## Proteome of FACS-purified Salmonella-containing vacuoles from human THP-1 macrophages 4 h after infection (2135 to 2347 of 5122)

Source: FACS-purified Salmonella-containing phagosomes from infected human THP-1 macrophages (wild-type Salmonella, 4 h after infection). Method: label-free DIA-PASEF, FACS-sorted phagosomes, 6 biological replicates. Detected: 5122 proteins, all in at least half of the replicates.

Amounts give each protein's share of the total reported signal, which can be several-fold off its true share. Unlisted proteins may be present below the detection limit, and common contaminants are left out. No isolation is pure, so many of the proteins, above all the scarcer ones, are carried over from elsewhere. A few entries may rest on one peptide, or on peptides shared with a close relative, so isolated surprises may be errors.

CUX1 Protein CASP from Homo sapiens	51 ppm, annotated in: Golgi
lon Lon protease from Salmonella enterica	51 ppm
ECM1 Extracellular matrix protein 1 from Homo sapiens	51 ppm, annotated in: secreted and extracellular space
KIAA2013 Uncharacterized protein KIAA2013 from Homo sapiens	51 ppm, annotated in: membrane
CORO1B Coronin-1B from Homo sapiens	51 ppm, annotated in: cytoplasm and cytoskeleton
SLC12A9 Solute carrier family 12 member 9 from Homo sapiens	51 ppm, annotated in: cell membrane and lysosome
PPIH Peptidyl-prolyl cis-trans isomerase H from Homo sapiens	51 ppm, detected in 5 of 6, annotated in: nucleus and cytoplasm
PHLDA1 Pleckstrin homology-like domain family A member 1 from Homo sapiens	51 ppm, annotated in: cytoplasm and cytoplasmic vesicle
GOLGA5 Golgin subfamily A member 5 from Homo sapiens	50 ppm, annotated in: Golgi
pgm Alpha-D-glucose phosphate-specific phosphoglucomutase from Salmonella enterica	50 ppm
gyrA DNA gyrase subunit A from Salmonella enterica	50 ppm
CMC1 COX assembly mitochondrial protein homolog from Homo sapiens	50 ppm, annotated in: mitochondrion
metK S-adenosylmethionine synthase from Salmonella enterica	50 ppm
CMPK2 UMP-CMP kinase 2, mitochondrial from Homo sapiens	50 ppm, annotated in: mitochondrion
PTGES3 Prostaglandin E synthase 3 from Homo sapiens	50 ppm, annotated in: cytoplasm
MMGT1 ER membrane protein complex subunit 5 from Homo sapiens	50 ppm, detected in 5 of 6, annotated in: endoplasmic reticulum and Golgi
nuoF NADH-quinone oxidoreductase subunit F from Salmonella enterica	50 ppm
LSS Lanosterol synthase from Homo sapiens	50 ppm, annotated in: endoplasmic reticulum
TEX264 Testis-expressed protein 264 from Homo sapiens	50 ppm, annotated in: endoplasmic reticulum and cytoplasmic vesicle
NAGA Alpha-N-acetylgalactosaminidase from Homo sapiens	50 ppm, annotated in: lysosome
pepA Probable cytosol aminopeptidase from Salmonella enterica	50 ppm
GALNT4 Polypeptide N-acetylgalactosaminyltransferase 4 from Homo sapiens	50 ppm, annotated in: Golgi
B3GAT3 Galactosylgalactosylxylosylprotein 3-beta-glucuronosyltransferase 3 from Homo sapiens	50 ppm, annotated in: Golgi
DDX6 Probable ATP-dependent RNA helicase DDX6 from Homo sapiens	50 ppm, annotated in: cytoplasm and p-body
WASHC4 WASH complex subunit 4 from Homo sapiens	50 ppm, annotated in: early endosome
G1W50_20025 Carbonic anhydrase from Salmonella enterica	50 ppm
ilvE Branched-chain-amino-acid aminotransferase from Salmonella enterica	50 ppm
SCFD2 Sec1 family domain-containing protein 2 from Homo sapiens	50 ppm
KRR1 KRR1 small subunit processome component homolog from Homo sapiens	50 ppm, annotated in: nucleus and nucleolus
NRP1 Neuropilin-1 from Homo sapiens	50 ppm, annotated in: secreted and mitochondrion
rpl35 Large ribosomal subunit protein bL35 from Salmonella enterica	50 ppm
rnr Ribonuclease R from Salmonella enterica	50 ppm
yajQ UPF0234 protein YajQ from Salmonella enterica	50 ppm
LARS1 Leucine--tRNA ligase, cytoplasmic from Homo sapiens	50 ppm, annotated in: cytoplasm
SERBP1 SERPINE1 mRNA-binding protein 1 from Homo sapiens	50 ppm, annotated in: cytoplasm and nucleus
GGH Gamma-glutamyl hydrolase from Homo sapiens	50 ppm, annotated in: secreted and extracellular space
YWHAQ 14-3-3 protein theta from Homo sapiens	49 ppm, annotated in: cytoplasm
EIF4G2 Eukaryotic translation initiation factor 4 gamma 2 from Homo sapiens	49 ppm
pfkB Phosphofructokinase from Salmonella enterica	49 ppm, detected in 5 of 6
PLXNA1 Plexin-A1 from Homo sapiens	49 ppm, annotated in: cell membrane
PKP1 Plakophilin-1 from Homo sapiens	49 ppm, annotated in: cell junction and desmosome
ycfP UPF0227 protein YcfP from Salmonella enterica	49 ppm
TMEM161B Transmembrane protein 161B from Homo sapiens	49 ppm, annotated in: cell membrane
proS Proline--tRNA ligase from Salmonella enterica	49 ppm
SEC13 Protein SEC13 homolog from Homo sapiens	49 ppm, annotated in: cytoplasmic vesicle and copii-coated vesicle membrane
PNPLA6 Patatin-like phospholipase domain-containing protein 6 from Homo sapiens	49 ppm, annotated in: endoplasmic reticulum
C1GALT1 Glycoprotein-N-acetylgalactosamine 3-beta-galactosyltransferase 1 from Homo sapiens	49 ppm, annotated in: membrane
TDO2 Tryptophan 2,3-dioxygenase from Homo sapiens	49 ppm
NUDT9 ADP-ribose pyrophosphatase, mitochondrial from Homo sapiens	49 ppm, annotated in: mitochondrion
fbp Fructose-1,6-bisphosphatase class 1 from Salmonella enterica	49 ppm
EDEM3 ER degradation-enhancing alpha-mannosidase-like protein 3 from Homo sapiens	49 ppm, annotated in: endoplasmic reticulum
BZW1 eIF5-mimic protein 2 from Homo sapiens	49 ppm
HSPA13 Heat shock 70 kDa protein 13 from Homo sapiens	49 ppm, annotated in: microsome and endoplasmic reticulum
FRRS1 Ferric-chelate reductase 1 from Homo sapiens	49 ppm, annotated in: membrane
MRRF Ribosome-recycling factor, mitochondrial from Homo sapiens	49 ppm, annotated in: mitochondrion
ATP9B Probable phospholipid-transporting ATPase IIB from Homo sapiens	49 ppm, annotated in: Golgi
LEMD3 Inner nuclear membrane protein Man1 from Homo sapiens	49 ppm, annotated in: nucleus
USO1 General vesicular transport factor p115 from Homo sapiens	49 ppm, annotated in: cytoplasm and cytosol
RAE1 mRNA export factor RAE1 from Homo sapiens	49 ppm, annotated in: cytoplasm and nucleus
ydgA DUF945 domain-containing protein from Salmonella enterica	48 ppm
mglB D-galactose/methyl-galactoside binding periplasmic protein MglB from Salmonella enterica	48 ppm
COX19 Cytochrome c oxidase assembly protein COX19 from Homo sapiens	48 ppm, annotated in: cytoplasm and cytosol
GORASP2 Golgi reassembly-stacking protein 2 from Homo sapiens	48 ppm, annotated in: Golgi and endoplasmic reticulum
PXMP2 Peroxisomal membrane protein 2 from Homo sapiens	48 ppm, detected in 4 of 6, annotated in: peroxisome
CYB5A Cytochrome b5 from Homo sapiens	48 ppm, annotated in: endoplasmic reticulum and microsome membrane
SIRPA Tyrosine-protein phosphatase non-receptor type substrate 1 from Homo sapiens	48 ppm, annotated in: membrane
MAN2A2 Alpha-mannosidase 2x from Homo sapiens	48 ppm, annotated in: Golgi
LGALS8 Galectin-8 from Homo sapiens	48 ppm, annotated in: cytoplasmic vesicle and cytoplasm
BPNT2 Golgi-resident adenosine 3',5'-bisphosphate 3'-phosphatase from Homo sapiens	48 ppm, annotated in: Golgi
TRIT1 tRNA dimethylallyltransferase from Homo sapiens	48 ppm, annotated in: mitochondrion and cytoplasm
SL1344_3189 Methyl-accepting chemotaxis protein II from Salmonella enterica	48 ppm
MLYCD Malonyl-CoA decarboxylase, mitochondrial from Homo sapiens	48 ppm, annotated in: cytoplasm and mitochondrion
HNRNPD Heterogeneous nuclear ribonucleoprotein D0 from Homo sapiens	48 ppm, annotated in: nucleus and cytoplasm
STX17 Syntaxin-17 from Homo sapiens	48 ppm, annotated in: endoplasmic reticulum and smooth endoplasmic reticulum membrane
MSMO1 Methylsterol monooxygenase 1 from Homo sapiens	48 ppm, annotated in: endoplasmic reticulum
CAPN1 Calpain-1 catalytic subunit from Homo sapiens	48 ppm, annotated in: cytoplasm and cell membrane
PTBP1 Polypyrimidine tract-binding protein 1 from Homo sapiens	48 ppm, annotated in: nucleus
DNAJB14 DnaJ homolog subfamily B member 14 from Homo sapiens	48 ppm, annotated in: endoplasmic reticulum and nucleus
MIA2 Melanoma inhibitory activity protein 2 from Homo sapiens	48 ppm, annotated in: endoplasmic reticulum
H1-10 Histone H1.10 from Homo sapiens	48 ppm, annotated in: nucleus and chromosome
mtlA PTS system mannitol-specific EIICBA component from Salmonella enterica	48 ppm
accC Biotin carboxylase from Salmonella enterica	48 ppm
pta Phosphate acetyltransferase from Salmonella enterica	48 ppm
NIF3L1 NIF3-like protein 1 from Homo sapiens	48 ppm, annotated in: cytoplasm and nucleus
TRAPPC3 Trafficking protein particle complex subunit 3 from Homo sapiens	48 ppm, annotated in: Golgi and endoplasmic reticulum
SPINT1 Kunitz-type protease inhibitor 1 from Homo sapiens	47 ppm, detected in 5 of 6, annotated in: secreted and cytoplasm
DNAJB12 DnaJ homolog subfamily B member 12 from Homo sapiens	47 ppm, annotated in: endoplasmic reticulum and nucleus
grxC Glutaredoxin from Salmonella enterica	47 ppm
GXYLT1 Glucoside xylosyltransferase 1 from Homo sapiens	47 ppm, annotated in: membrane
nusG Transcription termination/antitermination protein NusG from Salmonella enterica	47 ppm
COX17 Cytochrome c oxidase copper chaperone from Homo sapiens	47 ppm, detected in 3 of 6, annotated in: mitochondrion and cytoplasm
SDF2L1 Stromal cell-derived factor 2-like protein 1 from Homo sapiens	47 ppm, annotated in: endoplasmic reticulum
MUL1 Mitochondrial ubiquitin ligase activator of NFKB 1 from Homo sapiens	47 ppm, annotated in: mitochondrion and peroxisome
ygfZ tRNA-modifying protein YgfZ from Salmonella enterica	47 ppm
BRIX1 Ribosome biogenesis protein BRX1 homolog from Homo sapiens	47 ppm, annotated in: nucleus and nucleolus
ATP9A Probable phospholipid-transporting ATPase IIA from Homo sapiens	47 ppm, annotated in: early endosome membrane and recycling endosome membrane
hflC Protein HflC from Salmonella enterica	47 ppm
PRPF38B Pre-mRNA-splicing factor 38B from Homo sapiens	47 ppm, annotated in: nucleus
GOLPH3 Golgi phosphoprotein 3 from Homo sapiens	47 ppm, annotated in: Golgi and mitochondrion
NENF Neudesin from Homo sapiens	47 ppm, annotated in: secreted and extracellular space
LRP10 Low-density lipoprotein receptor-related protein 10 from Homo sapiens	47 ppm, annotated in: membrane and coated pit
MIX23 Protein MIX23 from Homo sapiens	47 ppm
ETF1 Eukaryotic peptide chain release factor subunit 1 from Homo sapiens	47 ppm, annotated in: cytoplasm
CTPS1 CTP synthase 1 from Homo sapiens	47 ppm, annotated in: cytoplasm and cytosol
NHP2 H/ACA ribonucleoprotein complex subunit 2 from Homo sapiens	47 ppm, annotated in: nucleus and nucleolus
MOV10 Helicase MOV-10 from Homo sapiens	47 ppm, annotated in: cytoplasm and p-body
NAT14 Probable N-acetyltransferase 14 from Homo sapiens	47 ppm, annotated in: membrane
OVCA2 Esterase OVCA2 from Homo sapiens	47 ppm
NT5C3A Cytosolic 5'-nucleotidase 3A from Homo sapiens	46 ppm, annotated in: cytoplasm and endoplasmic reticulum
TMEM184C Transmembrane protein 184C from Homo sapiens	46 ppm, annotated in: membrane
LMNB2 Lamin-B2 from Homo sapiens	46 ppm, annotated in: nucleus
EMC4 ER membrane protein complex subunit 4 from Homo sapiens	46 ppm, annotated in: endoplasmic reticulum
sulII Dihydropteroate synthase from Salmonella enterica	46 ppm
NAGLU Alpha-N-acetylglucosaminidase from Homo sapiens	46 ppm, annotated in: lysosome
NACA Nascent polypeptide-associated complex subunit alpha, muscle-specific form from Homo sapiens	46 ppm, annotated in: cytoplasm and nucleus
AIMP1 Aminoacyl tRNA synthase complex-interacting multifunctional protein 1 from Homo sapiens	46 ppm, annotated in: nucleus and cytoplasm
EVL Ena/VASP-like protein from Homo sapiens	46 ppm, annotated in: cytoplasm and cytoskeleton
EIF4G1 Eukaryotic translation initiation factor 4 gamma 1 from Homo sapiens	46 ppm, annotated in: cytoplasm and nucleus
IST1 IST1 homolog from Homo sapiens	46 ppm, annotated in: cytoplasmic vesicle and cytoplasm
lpxA Acyl-[acyl-carrier-protein]--UDP-N-acetylglucosamine O-acyltransferase from Salmonella enterica	46 ppm
SLC25A46 Mitochondrial outer membrane protein SLC25A46 from Homo sapiens	46 ppm, annotated in: mitochondrion
lysS Lysine--tRNA ligase from Salmonella enterica	46 ppm
ZYX Zyxin from Homo sapiens	46 ppm, annotated in: cytoplasm and cytoskeleton
PARP1 Poly [ADP-ribose] polymerase 1 from Homo sapiens	46 ppm, annotated in: chromosome and nucleus
cspD Cold shock-like protein CspD from Salmonella enterica	46 ppm, detected in 5 of 6
LCLAT1 Lysocardiolipin acyltransferase 1 from Homo sapiens	46 ppm, annotated in: endoplasmic reticulum
CUTA Protein CutA from Homo sapiens	46 ppm
treA Periplasmic trehalase from Salmonella enterica	46 ppm
HCK Tyrosine-protein kinase HCK from Homo sapiens	46 ppm, annotated in: lysosome and membrane
yaeT Outer membrane protein assembly factor BamA from Salmonella enterica	46 ppm
IFI44 Interferon-induced protein 44 from Homo sapiens	46 ppm, annotated in: cytoplasm
serC Phosphoserine aminotransferase from Salmonella enterica	46 ppm
CD180 CD180 antigen from Homo sapiens	46 ppm, annotated in: cell membrane
zwf Glucose-6-phosphate 1-dehydrogenase from Salmonella enterica	46 ppm
FDPS Farnesyl pyrophosphate synthase from Homo sapiens	46 ppm, annotated in: cytoplasm
CFD Complement factor D from Homo sapiens	46 ppm, annotated in: secreted
DNM2 Dynamin-2 from Homo sapiens	46 ppm, annotated in: cytoplasm and cytoskeleton
pyrH Uridylate kinase from Salmonella enterica	46 ppm
KANK2 KN motif and ankyrin repeat domain-containing protein 2 from Homo sapiens	46 ppm, annotated in: cytoplasm and mitochondrion
galF UTP--glucose-1-phosphate uridylyltransferase from Salmonella enterica	46 ppm
frdA Fumarate reductase flavoprotein subunit from Salmonella enterica	46 ppm
FKRP Ribitol 5-phosphate transferase FKRP from Homo sapiens	46 ppm, annotated in: Golgi and secreted
MARS1 Methionine--tRNA ligase, cytoplasmic from Homo sapiens	45 ppm, annotated in: cytoplasm and cytosol
galU UTP--glucose-1-phosphate uridylyltransferase from Salmonella enterica	45 ppm
B4GALT3 Beta-1,4-galactosyltransferase 3 from Homo sapiens	45 ppm, annotated in: Golgi
deoB Phosphopentomutase from Salmonella enterica	45 ppm
nusB Transcription antitermination protein NusB from Salmonella enterica	45 ppm
CTDNEP1 CTD nuclear envelope phosphatase 1 from Homo sapiens	45 ppm, detected in 5 of 6, annotated in: endoplasmic reticulum and nucleus
TMEM161A Transmembrane protein 161A from Homo sapiens	45 ppm, annotated in: membrane
LRIT1 Leucine-rich repeat, immunoglobulin-like domain and transmembrane domain-containing protein 1 from Homo sapiens	45 ppm, detected in 3 of 6, annotated in: endoplasmic reticulum and cell projection
ANKFY1 Rabankyrin-5 from Homo sapiens	45 ppm, annotated in: cytoplasm and endosome membrane
yfiO Outer membrane protein assembly factor BamD from Salmonella enterica	45 ppm
RETREG2 Reticulophagy regulator 2 from Homo sapiens	45 ppm, annotated in: endoplasmic reticulum
SERPINA12 Serpin A12 from Homo sapiens	45 ppm, annotated in: secreted
upp Uracil phosphoribosyltransferase from Salmonella enterica	45 ppm
ATIC Bifunctional purine biosynthesis protein ATIC from Homo sapiens	45 ppm, annotated in: cytoplasm and cytosol
VPS18 Vacuolar protein sorting-associated protein 18 homolog from Homo sapiens	45 ppm, annotated in: late endosome membrane and lysosome
PSMC5 26S proteasome regulatory subunit 8 from Homo sapiens	45 ppm, annotated in: cytoplasm and nucleus
CCT7 T-complex protein 1 subunit eta from Homo sapiens	45 ppm, annotated in: cytoplasm
MT-CO3 Cytochrome c oxidase subunit 3 from Homo sapiens	45 ppm, detected in 5 of 6, annotated in: mitochondrion
ACP5 Tartrate-resistant acid phosphatase type 5 from Homo sapiens	45 ppm, annotated in: lysosome
SOAT1 Sterol O-acyltransferase 1 from Homo sapiens	45 ppm, annotated in: endoplasmic reticulum
MRS2 Magnesium transporter MRS2 homolog, mitochondrial from Homo sapiens	45 ppm, annotated in: mitochondrion
MRPL42 Large ribosomal subunit protein mL42 from Homo sapiens	45 ppm, annotated in: mitochondrion
EIF3E Eukaryotic translation initiation factor 3 subunit E from Homo sapiens	45 ppm, annotated in: cytoplasm and nucleus
FYN Tyrosine-protein kinase Fyn from Homo sapiens	45 ppm, annotated in: cytoplasm and nucleus
nlpB Outer membrane protein assembly factor BamC from Salmonella enterica	45 ppm
MOSPD2 Motile sperm domain-containing protein 2 from Homo sapiens	45 ppm, annotated in: endoplasmic reticulum
katN Catalase from Salmonella enterica	45 ppm
himD Integration host factor subunit beta from Salmonella enterica	45 ppm
IQGAP2 Ras GTPase-activating-like protein IQGAP2 from Homo sapiens	45 ppm
MPV17 Mitochondrial inner membrane protein Mpv17 from Homo sapiens	45 ppm, annotated in: mitochondrion
CDK5RAP1 Mitochondrial tRNA methylthiotransferase CDK5RAP1 from Homo sapiens	45 ppm, annotated in: mitochondrion
THEM6 Protein THEM6 from Homo sapiens	45 ppm, annotated in: secreted
EXOC3 Exocyst complex component 3 from Homo sapiens	45 ppm, annotated in: cytoplasm and perinuclear region
METTL15 12S rRNA N(4)-cytidine methyltransferase METTL15 from Homo sapiens	45 ppm, annotated in: mitochondrion
EMC10 ER membrane protein complex subunit 10 from Homo sapiens	45 ppm, annotated in: endoplasmic reticulum and secreted
GOLGA7 Golgin subfamily A member 7 from Homo sapiens	44 ppm, annotated in: Golgi
ITPRID2 Protein ITPRID2 from Homo sapiens	44 ppm, annotated in: cytoplasm
gmhA Phosphoheptose isomerase from Salmonella enterica	44 ppm
fliY Cystine ABC transporter substrate-binding protein from Salmonella enterica	44 ppm
PACSIN1 Protein kinase C and casein kinase substrate in neurons protein 1 from Homo sapiens	44 ppm, annotated in: cytoplasm and cell projection
PSMC2 26S proteasome regulatory subunit 7 from Homo sapiens	44 ppm, annotated in: cytoplasm
REEP3 Receptor expression-enhancing protein 3 from Homo sapiens	44 ppm, annotated in: endoplasmic reticulum
ZDHHC3 Palmitoyltransferase ZDHHC3 from Homo sapiens	44 ppm, annotated in: Golgi
ydhD Glutaredoxin from Salmonella enterica	44 ppm
PLIN3 Perilipin-3 from Homo sapiens	44 ppm, annotated in: lipid droplet and endosome membrane
rpiA Ribose-5-phosphate isomerase A from Salmonella enterica	44 ppm
NUP93 Nuclear pore complex protein Nup93 from Homo sapiens	44 ppm, annotated in: nucleus and nuclear pore complex
SPR Sepiapterin reductase from Homo sapiens	44 ppm, annotated in: cytoplasm
ychF Ribosome-binding ATPase YchF from Salmonella enterica	44 ppm
CTSV Cathepsin L2 from Homo sapiens	44 ppm, annotated in: lysosome
yaiB Anti-adapter protein IraP from Salmonella enterica	44 ppm, detected in 5 of 6
RNF13 E3 ubiquitin-protein ligase RNF13 from Homo sapiens	44 ppm, annotated in: endoplasmic reticulum and late endosome membrane
NF1 Neurofibromin from Homo sapiens	44 ppm, annotated in: nucleus and nucleolus
yadF Carbonic anhydrase from Salmonella enterica	44 ppm
PPM1L Protein phosphatase 1L from Homo sapiens	44 ppm, annotated in: membrane
gnd 6-phosphogluconate dehydrogenase, decarboxylating from Salmonella enterica	44 ppm
ALAS1 5-aminolevulinate synthase, non-specific, mitochondrial from Homo sapiens	44 ppm, annotated in: mitochondrion
yfgL Outer membrane protein assembly factor BamB from Salmonella enterica	44 ppm
RTCB RNA-splicing ligase RtcB homolog from Homo sapiens	44 ppm, annotated in: nucleus and cytoplasm
fadL Long-chain fatty acid transport protein from Salmonella enterica	44 ppm
HACD2 Very-long-chain (3R)-3-hydroxyacyl-CoA dehydratase 2 from Homo sapiens	44 ppm, annotated in: endoplasmic reticulum
DGAT1 Diacylglycerol O-acyltransferase 1 from Homo sapiens	43 ppm, annotated in: endoplasmic reticulum
SLC2A6 Solute carrier family 2, facilitated glucose transporter member 6 from Homo sapiens	43 ppm, detected in 4 of 6, annotated in: lysosome
DMAC2 Distal membrane-arm assembly complex protein 2 from Homo sapiens	43 ppm, annotated in: mitochondrion
XIRP1 Xin actin-binding repeat-containing protein 1 from Homo sapiens	43 ppm, annotated in: cell junction and adherens junction
FXN Frataxin, mitochondrial from Homo sapiens	43 ppm, annotated in: mitochondrion and cytoplasm
mreB Cell shape-determining protein MreB from Salmonella enterica	43 ppm
ALYREF THO complex subunit 4 from Homo sapiens	43 ppm, annotated in: nucleus and cytoplasm
CCDC90B Coiled-coil domain-containing protein 90B, mitochondrial from Homo sapiens	43 ppm, annotated in: mitochondrion
EDC4 Enhancer of mRNA-decapping protein 4 from Homo sapiens	43 ppm, annotated in: cytoplasm and p-body
gcvT Aminomethyltransferase from Salmonella enterica	43 ppm